# CD63 molecule (CD63), Gallus gallus [A0A8V0ZSG5]

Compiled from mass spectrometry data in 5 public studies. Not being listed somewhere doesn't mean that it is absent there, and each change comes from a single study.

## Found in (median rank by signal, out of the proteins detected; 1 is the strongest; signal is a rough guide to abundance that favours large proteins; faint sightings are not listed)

- embryonic fibroblasts; rank 1200 of 2300 (1 study)
- liver; rank 2100 of 5300 (1 study)
- brain; rank 2600 of 6300 (1 study)
- chondrogenic micromass culture; rank 2800 of 5900 (1 study)
- DT40 cells; rank 2800 of 4100 (1 study)

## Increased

- chondrogenic micromass cultures from chicken embryonic limb bud chondroprogenitor cells | day 15 vs day 1 of chondrogenic culture | 13x (n=3)
- chondrogenic micromass cultures from chicken embryonic limb bud chondroprogenitor cells | day 6 vs day 1 of chondrogenic culture | 5x (n=3)